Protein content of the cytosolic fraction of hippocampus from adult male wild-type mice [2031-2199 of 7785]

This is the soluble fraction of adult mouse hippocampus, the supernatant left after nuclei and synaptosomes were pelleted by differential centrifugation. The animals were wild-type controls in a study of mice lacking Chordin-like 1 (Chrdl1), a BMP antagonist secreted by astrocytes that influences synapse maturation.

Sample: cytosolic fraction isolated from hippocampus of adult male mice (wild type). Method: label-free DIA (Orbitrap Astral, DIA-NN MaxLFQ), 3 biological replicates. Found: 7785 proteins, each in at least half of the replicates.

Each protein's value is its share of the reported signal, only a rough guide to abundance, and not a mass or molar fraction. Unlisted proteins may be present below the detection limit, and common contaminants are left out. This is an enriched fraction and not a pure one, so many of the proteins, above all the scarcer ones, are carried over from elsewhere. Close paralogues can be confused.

| gene | description | amount (ppm) | seen in | known location |
| --- | --- | --- | --- | --- |
| Nol3 | Nucleolar protein 3 | 39 | 3/3 | cytoplasm and mitochondrion |
| Ppm1b | Protein phosphatase 1B | 38 | 3/3 | cytoplasm and cytosol |
| Cd9 | CD9 antigen | 38 | 3/3 | cell membrane and membrane |
| Acap2 | Arf-GAP with coiled-coil, ANK repeat and PH domain-containing protein 2 | 38 | 3/3 | endosome membrane and cell membrane |
| Prrt1 | Proline-rich transmembrane protein 1 | 38 | 3/3 | cell membrane and synapse |
| Pfdn5 | Prefoldin subunit 5 | 38 | 3/3 | nucleus |
| C2cd2l | Phospholipid transfer protein C2CD2L | 38 | 3/3 | endoplasmic reticulum and cell membrane |
| Agpat1 | 1-acyl-sn-glycerol-3-phosphate acyltransferase alpha | 38 | 3/3 | endoplasmic reticulum |
| Eml2 | Echinoderm microtubule-associated protein-like 2 | 38 | 3/3 | cytoplasm and cytoskeleton |
| Elavl4 | ELAV-like protein 4 | 38 | 3/3 | cytoplasm and perikaryon |
| Nt5dc3 | 5'-nucleotidase domain-containing protein 3 | 38 | 3/3 |  |
| Ric8a | Chaperone Ric-8A | 38 | 3/3 | cytoplasm and cell cortex |
| Kctd16 | BTB/POZ domain-containing protein KCTD16 | 38 | 3/3 | presynaptic cell membrane and postsynaptic cell membrane |
| Pspc1 | Paraspeckle component 1 | 38 | 3/3 | nucleus and nucleolus |
| Gclm | Glutamate--cysteine ligase regulatory subunit | 38 | 3/3 |  |
| Cask | Peripheral plasma membrane protein CASK | 38 | 3/3 | nucleus and cytoplasm |
| Aamp |  | 38 | 3/3 |  |
| Psap | Prosaposin | 38 | 3/3 | secreted and lysosome |
| Hnrnpl | Heterogeneous nuclear ribonucleoprotein L | 38 | 3/3 | nucleus and nucleoplasm |
| Arpin | Arpin | 38 | 3/3 | cell projection and lamellipodium |
| Raph1 |  | 38 | 3/3 |  |
| Clvs2 | Clavesin-2 | 38 | 3/3 | Golgi and early endosome membrane |
| Sh3glb1 | Endophilin-B1 | 38 | 3/3 | cytoplasm and Golgi |
| 2410002F23Rik |  | 38 | 3/3 |  |
| Rasgrf1 | Ras-specific guanine nucleotide-releasing factor 1 | 38 | 3/3 |  |
| Cfap418 | Cilia- and flagella-associated protein 418 | 38 | 3/3 | cytoplasm and photoreceptor inner segment |
| Fam114a2 | Protein FAM114A2 | 38 | 3/3 |  |
| Alg2 | Alpha-1,3/1,6-mannosyltransferase ALG2 | 38 | 3/3 | endoplasmic reticulum |
| Paip1 | Polyadenylate-binding protein-interacting protein 1 | 38 | 3/3 | cytoplasm |
| Naa50 | N-alpha-acetyltransferase 50 | 38 | 3/3 | cytoplasm and nucleus |
| Dock4 | Dedicator of cytokinesis protein 4 | 38 | 3/3 | cell membrane and cytoplasm |
| Vps13c | Intermembrane lipid transfer protein VPS13C | 38 | 3/3 | mitochondrion and lipid droplet |
| Cpsf7 | Cleavage and polyadenylation specificity factor subunit 7 | 38 | 3/3 | nucleus and cytoplasm |
| Carmil2 | Capping protein, Arp2/3 and myosin-I linker protein 2 | 37 | 3/3 | cytoplasm and cytoskeleton |
| Pcbp3 | Poly(rC)-binding protein 3 | 37 | 3/3 | cytoplasm |
| Fbl | rRNA 2'-O-methyltransferase fibrillarin | 37 | 3/3 | nucleus and nucleolus |
| Camsap1 | Calmodulin-regulated spectrin-associated protein 1 | 37 | 3/3 | cytoplasm and cytoskeleton |
| Qars1 | Glutamine--tRNA ligase | 37 | 3/3 | cytoplasm and cytosol |
| Rtn4r | Reticulon-4 receptor | 37 | 3/3 | cell membrane and membrane raft |
| Hepacam | Hepatic and glial cell adhesion molecule | 37 | 3/3 | cytoplasm and cell membrane |
| Ngef | Ephexin-1 | 37 | 3/3 | cytoplasm and membrane |
| Hmbs | Porphobilinogen deaminase | 37 | 3/3 | cytoplasm and cytosol |
| Sestd1 | SEC14 domain and spectrin repeat-containing protein 1 | 37 | 3/3 |  |
| Ggps1 | Geranylgeranyl pyrophosphate synthase | 37 | 3/3 | cytoplasm and perinuclear region |
| Mef2d | Myocyte-specific enhancer factor 2D | 37 | 3/3 | nucleus |
| Ube2d1 | Ubiquitin-conjugating enzyme E2 D1 | 37 | 3/3 | cytoplasm |
| Nrdc | Nardilysin | 37 | 3/3 | mitochondrion and cell projection |
| Elp1 | Elongator complex protein 1 | 37 | 3/3 | cytoplasm and nucleus |
| Atox1 | Copper transport protein ATOX1 | 37 | 3/3 |  |
| Tubgcp3 | Gamma-tubulin complex component 3 | 37 | 3/3 | cytoplasm and cytoskeleton |
| Acta1 | Actin, alpha skeletal muscle | 37 | 3/3 | cytoplasm and cytoskeleton |
| Ttll12 | Tubulin--tyrosine ligase-like protein 12 | 37 | 3/3 | cytoplasm and midbody |
| Csnk1g2 | Casein kinase I isoform gamma-2 | 37 | 3/3 | cytoplasm and cell cortex |
| Asb6 | Ankyrin repeat and SOCS box protein 6 | 37 | 3/3 | cytoplasm |
| Galk2 | N-acetylgalactosamine kinase | 37 | 3/3 |  |
| Tppp3 | Tubulin polymerization-promoting protein family member 3 | 37 | 3/3 | cytoplasm and cytoskeleton |
| Pdxdc1 | Pyridoxal-dependent decarboxylase domain-containing protein 1 | 37 | 3/3 |  |
| Arhgap44 | Rho GTPase-activating protein 44 | 37 | 3/3 | cell projection and dendritic spine |
| Prrc2c | Protein PRRC2C | 37 | 3/3 | cytoplasm and stress granule |
| Eif4g2 | Eukaryotic translation initiation factor 4 gamma 2 | 37 | 3/3 |  |
| Puf60 | Poly(U)-binding-splicing factor PUF60 | 37 | 3/3 | nucleus |
| Dennd5b | DENN domain-containing protein 5B | 37 | 3/3 | membrane |
| Mtmr2 | Phosphatidylinositol-3,5-bisphosphate 3-phosphatase MTMR2 | 37 | 3/3 | cytoplasm and early endosome membrane |
| Tbck | TBC domain-containing protein kinase-like protein | 36 | 3/3 | cytoplasm and cytoskeleton |
| Eif2b4 | Translation initiation factor eIF2B subunit delta | 36 | 3/3 | cytoplasm and cytosol |
| Cntnap1 | Contactin-associated protein 1 | 36 | 3/3 | membrane and cell junction |
| Snrpa | U1 small nuclear ribonucleoprotein A | 36 | 3/3 | nucleus |
| Clstn1 | Calsyntenin-1 | 36 | 3/3 | postsynaptic cell membrane and endoplasmic reticulum |
| Por | NADPH--cytochrome P450 reductase | 36 | 3/3 | endoplasmic reticulum |
| Pnma8b |  | 36 | 3/3 |  |
| Ankmy2 | Ankyrin repeat and MYND domain-containing protein 2 | 36 | 3/3 | cell projection and cilium |
| Inpp5j | Phosphatidylinositol 4,5-bisphosphate 5-phosphatase A | 36 | 3/3 | cytoplasm |
| Ptpn9 | Tyrosine-protein phosphatase non-receptor type 9 | 36 | 3/3 | cytoplasm |
| RtcA | RNA 3'-terminal phosphate cyclase | 36 | 3/3 | nucleus and nucleoplasm |
| Stub1 | E3 ubiquitin-protein ligase CHIP | 36 | 3/3 | cytoplasm and nucleus |
| Hint3 | Adenosine 5'-monophosphoramidase HINT3 | 36 | 3/3 | cytoplasm and nucleus |
| Dgkq | Diacylglycerol kinase theta | 36 | 3/3 | cytoplasm and cytosol |
| Ncam2 | Neural cell adhesion molecule 2 | 36 | 3/3 | cell membrane |
| Armc1 | Armadillo repeat-containing protein 1 | 36 | 3/3 | cytoplasm and mitochondrion |
| Ap1s1 | AP-1 complex subunit sigma-1A | 36 | 3/3 | Golgi and cytoplasmic vesicle membrane |
| Cpt2 | Carnitine O-palmitoyltransferase 2, mitochondrial | 36 | 2/3 | mitochondrion |
| Fam151b | Protein FAM151B | 36 | 3/3 |  |
| Snrpd2 | Small nuclear ribonucleoprotein Sm D2 | 36 | 3/3 | cytoplasm and cytosol |
| Dock9 | Dedicator of cytokinesis protein 9 | 36 | 3/3 | endomembrane system |
| Gemin5 | Gem-associated protein 5 | 36 | 3/3 | nucleus and nucleoplasm |
| Srp14 | Signal recognition particle 14 kDa protein | 36 | 3/3 | cytoplasm |
| Atg16l1 | Autophagy-related protein 16-1 | 36 | 3/3 | cytoplasm and preautophagosomal structure membrane |
| Pef1 | Peflin | 36 | 3/3 | cytoplasm and endoplasmic reticulum |
| H4c1 | Histone H4 | 36 | 3/3 | nucleus and chromosome |
| Ppp1r37 | Protein phosphatase 1 regulatory subunit 37 | 35 | 3/3 |  |
| Hcfc1 | Host cell factor 1 | 35 | 3/3 | nucleus and cytoplasm |
| Mpp1 | 55 kDa erythrocyte membrane protein | 35 | 3/3 | cell membrane and cell projection |
| Ganc | Neutral alpha-glucosidase C | 35 | 3/3 |  |
| Cadm4 | Cell adhesion molecule 4 | 35 | 3/3 | membrane |
| Dtna | Dystrobrevin alpha | 35 | 3/3 | cytoplasm and synapse |
| Katnb1 | Katanin p80 WD40 repeat-containing subunit B1 | 35 | 3/3 | cytoplasm and cytoskeleton |
| Ptbp2 | Polypyrimidine tract-binding protein 2 | 35 | 3/3 | nucleus |
| Ap3m1 | AP-3 complex subunit mu-1 | 35 | 3/3 | Golgi and cytoplasmic vesicle membrane |
| Aqp1 | Aquaporin-1 | 35 | 3/3 | cell membrane |
| Ogdhl |  | 35 | 3/3 |  |
| Depdc5 | GATOR1 complex protein DEPDC5 | 35 | 3/3 | lysosome and cytoplasm |
| Pick1 | PRKCA-binding protein | 35 | 3/3 | cytoplasm and perinuclear region |
| Ufm1 | Ubiquitin-fold modifier 1 | 35 | 3/3 | nucleus and cytoplasm |
| Gtpbp1 | GTP-binding protein 1 | 35 | 3/3 | cytoplasm |
| Ctnna2 | Catenin alpha-2 | 35 | 3/3 | cell membrane and cytoplasm |
| Gabra1 | Gamma-aminobutyric acid receptor subunit alpha-1 | 35 | 3/3 | postsynaptic cell membrane and cell membrane |
| Wdr44 | WD repeat-containing protein 44 | 35 | 3/3 | cytoplasm and cytosol |
| Rfk | Riboflavin kinase | 35 | 3/3 | cytoplasm |
| Fhip2b | FHF complex subunit HOOK-interacting protein 2B | 35 | 3/3 |  |
| Ripor1 | Rho family-interacting cell polarization regulator 1 | 35 | 3/3 | cytoplasm and Golgi |
| Gyg1 | Glycogenin-1 | 35 | 3/3 | cytoplasm and nucleus |
| Vps33a | Vacuolar protein sorting-associated protein 33A | 35 | 3/3 | cytoplasmic vesicle and late endosome membrane |
| Mblac2 | Acyl-coenzyme A thioesterase MBLAC2 | 35 | 3/3 | endoplasmic reticulum and cell membrane |
| Sart3 | Spliceosome associated factor 3, U4/U6 recycling protein | 35 | 3/3 | nucleus and nucleoplasm |
| Ppp1r11 | E3 ubiquitin-protein ligase PPP1R11 | 35 | 3/3 |  |
| Cmbl | Carboxymethylenebutenolidase homolog | 35 | 3/3 | cytoplasm and cytosol |
| Purg | Purine-rich element-binding protein gamma | 35 | 3/3 | nucleus |
| Usp10 | Ubiquitin carboxyl-terminal hydrolase 10 | 35 | 3/3 | cytoplasm and nucleus |
| Skic2 | Superkiller complex protein 2 | 35 | 3/3 | nucleus and cytoplasm |
| Gaa | Lysosomal alpha-glucosidase | 35 | 3/3 | lysosome |
| Fbxo3 | F-box only protein 3 | 34 | 3/3 | nucleus |
| Gmds | GDP-mannose 4,6 dehydratase | 34 | 3/3 |  |
| Eif2b3 |  | 34 | 3/3 |  |
| Ap3b1 | AP-3 complex subunit beta-1 | 34 | 3/3 | cytoplasmic vesicle and clathrin-coated vesicle membrane |
| Api5 | Apoptosis inhibitor 5 | 34 | 3/3 | nucleus and cytoplasm |
| Mras | Ras-related protein M-Ras | 34 | 3/3 | cell membrane |
| Cspg5 | Chondroitin sulfate proteoglycan 5 | 34 | 3/3 | cell membrane and synaptic cell membrane |
| Ddah2 | Putative hydrolase DDAH2 | 34 | 3/3 | cytoplasm and mitochondrion |
| Diaph1 | Protein diaphanous homolog 1 | 34 | 3/3 | cell membrane and cell projection |
| Pmpca | Mitochondrial-processing peptidase subunit alpha | 34 | 3/3 | mitochondrion |
| Psmf1 | Proteasome inhibitor PI31 subunit | 34 | 3/3 | cytoplasm and endoplasmic reticulum |
| Csnk1d | Casein kinase I isoform delta | 34 | 3/3 | cytoplasm and nucleus |
| Bsn | Protein bassoon | 34 | 3/3 | cytoplasm and presynaptic active zone |
| Ralgapa1 | Ral GTPase-activating protein subunit alpha-1 | 34 | 3/3 | cytoplasm and nucleus |
| Mboat7 | Membrane-bound acylglycerophosphatidylinositol O-acyltransferase MBOAT7 | 34 | 3/3 | endoplasmic reticulum |
| Acsf2 | Medium-chain acyl-CoA ligase ACSF2, mitochondrial | 34 | 3/3 | mitochondrion |
| Reps2 | RalBP1-associated Eps domain-containing protein 2 | 34 | 3/3 | cytoplasm |
| Dpp8 | Dipeptidyl peptidase 8 | 34 | 3/3 | cytoplasm |
| Lrrc20 | Leucine-rich repeat-containing protein 20 | 34 | 3/3 |  |
| Ado | 2-aminoethanethiol dioxygenase | 34 | 3/3 |  |
| Golga3 | Golgin subfamily A member 3 | 34 | 3/3 | cytoplasm and Golgi |
| Tigar | Fructose-2,6-bisphosphatase TIGAR | 34 | 3/3 | cytoplasm and nucleus |
| Dip2a | Disco-interacting protein 2 homolog A | 34 | 3/3 | cell membrane and mitochondrion |
| Gbp9 |  | 34 | 3/3 |  |
| Xpo5 | Exportin-5 | 34 | 3/3 | nucleus and cytoplasm |
| Arl2 | ADP-ribosylation factor-like protein 2 | 34 | 3/3 | mitochondrion and cytoplasm |
| Polr2h | DNA-directed RNA polymerases I, II, and III subunit RPABC3 | 34 | 3/3 | nucleus and nucleolus |
| Nadk2 | NAD kinase 2, mitochondrial | 34 | 3/3 | mitochondrion |
| Lactb2 | Endoribonuclease LACTB2 | 34 | 3/3 | mitochondrion |
| Tbce | Tubulin-specific chaperone E | 34 | 3/3 | cytoplasm and cytoskeleton |
| Fsd1 | Fibronectin type III and SPRY domain-containing protein 1 | 34 | 3/3 | cytoplasm and cytoskeleton |
| Ube3c | Ubiquitin-protein ligase E3C | 34 | 3/3 |  |
| Snx17 | Sorting nexin-17 | 34 | 3/3 | cytoplasm and early endosome |
| Map2k6 | Dual specificity mitogen-activated protein kinase kinase 6 | 34 | 3/3 | nucleus and cytoplasm |
| Agfg1 | Arf-GAP domain and FG repeat-containing protein 1 | 34 | 3/3 | nucleus and cytoplasmic vesicle |
| Pcyox1 | Prenylcysteine oxidase 1 | 34 | 3/3 | lysosome |
| Tomm70 | Mitochondrial import receptor subunit TOM70 | 34 | 3/3 | mitochondrion |
| Sf3a1 | Splicing factor 3A subunit 1 | 34 | 3/3 | nucleus |
| Gapvd1 | GTPase-activating protein and VPS9 domain-containing protein 1 | 33 | 3/3 | membrane and endosome |
| Trappc1 | Trafficking protein particle complex subunit 1 | 33 | 3/3 | Golgi and endoplasmic reticulum |
| Tsc22d4 | TSC22 domain family protein 4 | 33 | 3/3 | nucleus and cytoplasm |
| Cavin1 | Caveolae-associated protein 1 | 33 | 3/3 | membrane and caveola |
| Jak1 | Tyrosine-protein kinase JAK1 | 33 | 3/3 | endomembrane system |
| Ube2q1 | Ubiquitin-conjugating enzyme E2 Q1 | 33 | 3/3 | nucleus and cell projection |
| Itm2c | Integral membrane protein 2C | 33 | 3/3 | lysosome and cell membrane |
| Tsc1 | Hamartin | 33 | 3/3 | lysosome and cytoplasm |
| Rab22a | Ras-related protein Rab-22A | 33 | 3/3 | endosome membrane and cell membrane |
| Hip1r | Huntingtin-interacting protein 1-related protein | 33 | 3/3 | cytoplasm and perinuclear region |
| Trappc9 | Trafficking protein particle complex subunit 9 | 33 | 3/3 | Golgi and endoplasmic reticulum |